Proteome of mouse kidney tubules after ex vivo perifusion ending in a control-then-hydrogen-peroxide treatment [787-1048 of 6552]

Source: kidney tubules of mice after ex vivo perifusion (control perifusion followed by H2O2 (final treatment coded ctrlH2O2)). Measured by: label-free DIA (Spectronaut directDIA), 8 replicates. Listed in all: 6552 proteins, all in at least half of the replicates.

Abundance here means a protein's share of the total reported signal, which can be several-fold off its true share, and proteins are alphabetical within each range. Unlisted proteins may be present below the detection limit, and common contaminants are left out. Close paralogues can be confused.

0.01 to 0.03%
- Aacs, Acetoacetyl-CoA synthetase
- Abcb7, Iron-sulfur clusters transporter ABCB7, mitochondrial
- Acat2, Acetyl-CoA acetyltransferase, cytosolic
- Acbd5, Acyl-CoA-binding domain-containing protein 5
- Acox2, Peroxisomal acyl-coenzyme A oxidase 2
- Acp6, Lysophosphatidic acid phosphatase type 6
- Acsm1, Acyl-coenzyme A synthetase ACSM1, mitochondrial
- Acss2, Acetyl-coenzyme A synthetase, cytoplasmic
- Add3, Gamma-adducin
- Akr1c19, Aldo-keto reductase family 1, member C19
- Akr1e2, 1,5-anhydro-D-fructose reductase
- Akr7a2, Aflatoxin B1 aldehyde reductase member 2
- Aldh8a1, 2-aminomuconic semialdehyde dehydrogenase
- Amt, Aminomethyltransferase, mitochondrial
- Anxa11, Annexin A11
- Anxa4, Annexin A4
- Ap1b1, AP-1 complex subunit beta-1
- Ap2b1, AP-2 complex subunit beta
- Ap2s1, AP-2 complex subunit sigma
- Arhgap1, Rho GTPase-activating protein 1
- Arl8a, ADP-ribosylation factor-like protein 8A
- Arpc5, Actin-related protein 2/3 complex subunit 5
- Arsb, Arylsulfatase B
- As3mt, Arsenite methyltransferase
- Aspdh, Aspartate dehydrogenase domain-containing protein
- Atp2b1, Plasma membrane calcium-transporting ATPase 1
- Atp5pf, ATP synthase peripheral stalk subunit F6, mitochondrial
- Atp6v1f, V-type proton ATPase subunit F
- Atp6v1g3, V-type proton ATPase subunit G 3
- Atp8a1, Phospholipid-transporting ATPase IA
- Bsnd, Barttin
- Bzw1, eIF5-mimic protein 2
- C2cd2l, Phospholipid transfer protein C2CD2L
- Ca15, Carbonic anhydrase 15
- Ca3, Carbonic anhydrase 3
- Calb1, Calbindin
- Ccdc90b, Coiled-coil domain-containing protein 90B, mitochondrial
- Cct7, T-complex protein 1 subunit eta
- Cgnl1, Cingulin-like protein 1
- Cisd3, CDGSH iron-sulfur domain-containing protein 3, mitochondrial
- Clic3, Chloride intracellular channel protein 3
- Clpb, Mitochondrial disaggregase
- Clpp, ATP-dependent Clp protease proteolytic subunit, mitochondrial
- Cmtm4, CKLF-like MARVEL transmembrane domain-containing protein 4
- Col6a3, Collagen, type VI, alpha 3
- Comtd1, Catechol O-methyltransferase domain-containing protein 1
- Coq4, Ubiquinone biosynthesis protein COQ4 homolog, mitochondrial
- Coq8a, Atypical kinase COQ8A, mitochondrial
- Cpt1b, Carnitine O-palmitoyltransferase 1, muscle isoform
- Crat, Carnitine O-acetyltransferase
- Crot, Peroxisomal carnitine O-octanoyltransferase
- Ctnnb1, Catenin beta-1
- Ctnnd1, Catenin delta-1
- Cttn, Src substrate cortactin
- Dctn2, Dynactin subunit 2
- Ddost, Dolichyl-diphosphooligosaccharide--protein glycosyltransferase 48 kDa subunit
- Ddt, D-dopachrome decarboxylase
- Ddx28, Probable ATP-dependent RNA helicase DDX28
- Dhtkd1, 2-oxoadipate dehydrogenase complex component E1
- Dlg1, Disks large homolog 1
- Dmgdh, Dimethylglycine dehydrogenase, mitochondrial
- Dnaja3, DnaJ homolog subfamily A member 3, mitochondrial
- Dnm1l, Dynamin-1-like protein
- Dpp7, Dipeptidyl peptidase 2
- Dync1li1, Cytoplasmic dynein 1 light intermediate chain 1
- Echdc3, Enoyl-CoA hydratase domain-containing protein 3, mitochondrial
- Eci1, Enoyl-CoA delta isomerase 1, mitochondrial
- Ecsit, Evolutionarily conserved signaling intermediate in Toll pathway, mitochondrial
- Eef1b, Elongation factor 1-beta
- Eef1g, Elongation factor 1-gamma
- Ehd3, EH domain-containing protein 3
- Eif2s1, Eukaryotic translation initiation factor 2 subunit 1
- Eif3a, Eukaryotic translation initiation factor 3 subunit A
- Eif3e, Eukaryotic translation initiation factor 3 subunit E
- Elavl1, ELAV-like protein 1
- Emc1, ER membrane protein complex subunit 1
- Emc2, ER membrane protein complex subunit 2
- Eml2, Echinoderm microtubule-associated protein-like 2
- Epb41, Protein 4.1
- Erp29, Endoplasmic reticulum resident protein 29
- Erp44, Endoplasmic reticulum resident protein 44
- Fabp7, Fatty acid-binding protein, brain
- Fam117b, Protein FAM117B
- Fam136a, Protein FAM136A
- Fam162a, Protein FAM162A
- Farsa, Phenylalanine--tRNA ligase alpha subunit
- Farsb, Phenylalanine--tRNA ligase beta subunit
- Fdxr, NADPH:adrenodoxin oxidoreductase, mitochondrial
- Fkbp2, Peptidyl-prolyl cis-trans isomerase FKBP2
- Fkbp3, Peptidyl-prolyl cis-trans isomerase FKBP3
- Fkbp4, Peptidyl-prolyl cis-trans isomerase FKBP4
- Fkbp5, Peptidyl-prolyl cis-trans isomerase FKBP5
- Flna, Filamin-A
- Flot1, Flotillin-1
- Fmo1, Flavin-containing monooxygenase 1
- Fmo2, Dimethylaniline monooxygenase [N-oxide-forming] 2
- Galm, Galactose mutarotase
- Gas2, Growth arrest-specific protein 2
- Gcn1, Stalled ribosome sensor GCN1
- Gcnt1, Beta-1,3-galactosyl-O-glycosyl-glycoprotein beta-1,6-N-acetylglucosaminyltransferase
- Get3, ATPase GET3
- Ghitm, Growth hormone-inducible transmembrane protein
- Gipc2, PDZ domain-containing protein GIPC2
- Glg1, Golgi apparatus protein 1
- Glmp, Glycosylated lysosomal membrane protein
- Glod4, Glyoxalase domain-containing protein 4
- Glyctk, Glycerate kinase
- Gmfb, Glia maturation factor beta
- Gnai2, Guanine nucleotide-binding protein G(i) subunit alpha-2
- Gphn, Gephyrin
- Gprc5c, G-protein coupled receptor family C group 5 member C
- Gspt1, Eukaryotic peptide chain release factor GTP-binding subunit ERF3A
- Gsr, Glutathione reductase, mitochondrial
- Gss, Glutathione synthetase
- Gsta4, Glutathione S-transferase A4
- Gstk1, Glutathione S-transferase kappa 1
- Gstp1, Glutathione S-transferase P 1
- H1-1, Histone H1.1
- H6pd, GDH/6PGL endoplasmic bifunctional protein
- Haao, 3-hydroxyanthranilate 3,4-dioxygenase
- Hdhd3, Haloacid dehalogenase-like hydrolase domain-containing protein 3
- Hnrnpc, Heterogeneous nuclear ribonucleoproteins C1/C2
- Hnrnph2, Heterogeneous nuclear ribonucleoprotein H2
- Hnrnpk, Heterogeneous nuclear ribonucleoprotein K
- Hnrnpm, Heterogeneous nuclear ribonucleoprotein M
- Hprt1, Hypoxanthine-guanine phosphoribosyltransferase
- Hsd17b12, Very-long-chain 3-oxoacyl-CoA reductase
- Hsp90b1, Endoplasmin
- Impa1, Inositol monophosphatase 1
- Ints6l, Integrator complex subunit 6-like
- Isca1, Iron-sulfur cluster assembly 1 homolog, mitochondrial
- Iscu, Iron-sulfur cluster assembly enzyme ISCU
- Itsn2, Intersectin-2
- Khdrbs1, KH domain-containing, RNA-binding, signal transduction-associated protein 1
- Kpnb1, Importin subunit beta-1
- Krt18, Keratin, type I cytoskeletal 18
- Lbr, Delta(14)-sterol reductase LBR
- Lmnb2, Lamin-B2
- M6pr, Cation-dependent mannose-6-phosphate receptor
- Magoh, Protein mago nashi homolog
- Maoa, Amine oxidase [flavin-containing] A
- Mapre2, Microtubule-associated protein RP/EB family member 2
- Mcur1, Mitochondrial calcium uniporter regulator 1
- Me3, NADP-dependent malic enzyme, mitochondrial
- Mep1a, Meprin A subunit alpha
- Micos10, MICOS complex subunit Mic10
- Mlycd, Malonyl-CoA decarboxylase, mitochondrial
- Mmaa, Methylmalonic aciduria type A homolog, mitochondrial
- Mpdu1, Mannose-P-dolichol utilization defect 1 protein
- Mpv17l, Mpv17-like protein
- Mrpl11, Large ribosomal subunit protein uL11m
- Mrpl17, Large ribosomal subunit protein bL17m
- Mrps22, Small ribosomal subunit protein mS22
- Mtch1, Mitochondrial carrier homolog 1
- Mtcl1, Microtubule cross-linking factor 1
- Mtdh, Protein LYRIC
- Myl6b, Myosin light chain 6B
- Myo1d, Unconventional myosin-Id
- Nadk2, NAD kinase 2, mitochondrial
- Nampt, Nicotinamide phosphoribosyltransferase
- Napa, Alpha-soluble NSF attachment protein
- Nat8f1, N-acetyltransferase 8F1
- Naxd, ATP-dependent (S)-NAD(P)H-hydrate dehydratase
- Ndufa5, NADH dehydrogenase [ubiquinone] 1 alpha subcomplex subunit 5
- Ndufaf4, NADH dehydrogenase [ubiquinone] 1 alpha subcomplex assembly factor 4
- Ndufb6, NADH dehydrogenase [ubiquinone] 1 beta subcomplex subunit 6
- Ndufs2, NADH dehydrogenase [ubiquinone] iron-sulfur protein 2, mitochondrial
- Ndufv2, NADH dehydrogenase [ubiquinone] flavoprotein 2, mitochondrial
- Nipsnap1, Protein NipSnap homolog 1
- Nit1, Deaminated glutathione amidase
- Nomo1, BOS complex subunit NOMO1
- Nptn, Neuroplastin
- Nqo1, NAD(P)H dehydrogenase [quinone] 1
- Nras, GTPase NRas
- Nsfl1c, NSFL1 cofactor p47
- Oplah, 5-oxoprolinase
- Oxa1l, Mitochondrial inner membrane protein OXA1L
- Papss2, Bifunctional 3'-phosphoadenosine 5'-phosphosulfate synthase 2
- Pdcd10, Programmed cell death protein 10
- Pdcd6ip, Programmed cell death 6-interacting protein
- Pdia4, Protein disulfide-isomerase A4
- Pebp1, Phosphatidylethanolamine-binding protein 1
- Pepd, Xaa-Pro dipeptidase
- Pgd, 6-phosphogluconate dehydrogenase, decarboxylating
- Pip4k2c, Phosphatidylinositol 5-phosphate 4-kinase type-2 gamma
- Plekha6, Pleckstrin homology domain-containing family A member 6
- Plp2, Proteolipid protein 2
- Ppif, Peptidyl-prolyl cis-trans isomerase F, mitochondrial
- Ppp1ca, Serine/threonine-protein phosphatase PP1-alpha catalytic subunit
- Ppp1cb, Serine/threonine-protein phosphatase PP1-beta catalytic subunit
- Ppp2r1a, Serine/threonine-protein phosphatase 2A 65 kDa regulatory subunit A alpha isoform
- Prkar2a, cAMP-dependent protein kinase type II-alpha regulatory subunit
- Prpf19, Pre-mRNA-processing factor 19
- Psma4, Proteasome subunit alpha type-4
- Psma7, Proteasome subunit alpha type-7
- Psmb4, Proteasome subunit beta type-4
- Psmb5, Proteasome subunit beta type-5
- Psmb7, Proteasome subunit beta type-7
- Psmc1, 26S proteasome regulatory subunit 4
- Psmc2, 26S proteasome regulatory subunit 7
- Psmc3, 26S proteasome regulatory subunit 6A
- Psmd13, 26S proteasome non-ATPase regulatory subunit 13
- Psmd14, 26S proteasome non-ATPase regulatory subunit 14
- Psmd2, 26S proteasome non-ATPase regulatory subunit 2
- Psmd7, 26S proteasome non-ATPase regulatory subunit 7
- Pura, Transcriptional activator protein Pur-alpha
- Pyroxd2, Pyridine nucleotide-disulfide oxidoreductase domain-containing protein 2
- Q8VE95, UPF0598 protein C8orf82 homolog
- Rab18, Ras-related protein Rab-18
- Rdh16, Retinol dehydrogenase 16
- Ren1, Renin-1
- Rmdn1, Regulator of microtubule dynamics protein 1
- Rpl12, Large ribosomal subunit protein uL11
- Rpl18a, Large ribosomal subunit protein eL20
- Rpl23a, Large ribosomal subunit protein uL23
- Rpl27, Large ribosomal subunit protein eL27
- Rpl34, Large ribosomal subunit protein eL34
- Rpl36, Large ribosomal subunit protein eL36
- Rps2, Small ribosomal subunit protein uS5
- Rps23, Small ribosomal subunit protein uS12
- Rps27, Small ribosomal subunit protein eS27
- Rps27l, Small ribosomal subunit protein eS27-like
- Rps29, Small ribosomal subunit protein uS14
- Rtcb, RNA-splicing ligase RtcB homolog
- Sacm1l, Phosphatidylinositol-3-phosphatase SAC1
- Sec61a1, Protein transport protein Sec61 subunit alpha isoform 1
- Shmt1, Serine hydroxymethyltransferase, cytosolic
- Sil1, Nucleotide exchange factor SIL1
- Slc13a3, Na(+)/dicarboxylate cotransporter 3
- Slc22a28, Predicted gene, EG434674
- Slc25a22, Mitochondrial glutamate carrier 1
- Slc25a45, Solute carrier family 25 member 45
- Slc30a9, Proton-coupled zinc antiporter SLC30A9, mitochondrial
- Srsf2, Serine/arginine-rich splicing factor 2
- Srsf7, Serine/arginine-rich splicing factor 7
- Ssbp1, Single-stranded DNA-binding protein, mitochondrial
- Stt3a, Dolichyl-diphosphooligosaccharide--protein glycosyltransferase subunit STT3A
- Stx7, Syntaxin-7
- Stxbp2, Syntaxin-binding protein 2
- Taco1, Translational activator of cytochrome c oxidase 1
- Tardbp, TAR DNA-binding protein 43
- Tfg, TFG protein
- Tha1, L-threonine aldolase
- Tmed10, Transmembrane emp24 domain-containing protein 10
- Tmed4, Transmembrane emp24 domain-containing protein 4
- Tmem126a, Transmembrane protein 126A
- Tmem30a, Cell cycle control protein 50A
- Tmem33, Transmembrane protein 33
- Tmx2, Thioredoxin-related transmembrane protein 2
- Tomm40l, Mitochondrial import receptor subunit TOM40B
- Tomm5, Mitochondrial import receptor subunit TOM5 homolog
- Ttr, Transthyretin
- Twf1, Twinfilin-1
- Txndc12, Thioredoxin domain-containing protein 12
- Txnrd1, Thioredoxin reductase 1, cytoplasmic
- U2surp, U2 snRNP-associated SURP motif-containing protein
- Ube2k, Ubiquitin-conjugating enzyme E2 K
- Ube2l3, Ubiquitin-conjugating enzyme E2 L3
- Ube2m, NEDD8-conjugating enzyme Ubc12
- Ube2n, Ubiquitin-conjugating enzyme E2 N
- Ugt2b38, UDP glucuronosyltransferase 2 family, polypeptide B38
- Vps35, Vacuolar protein sorting-associated protein 35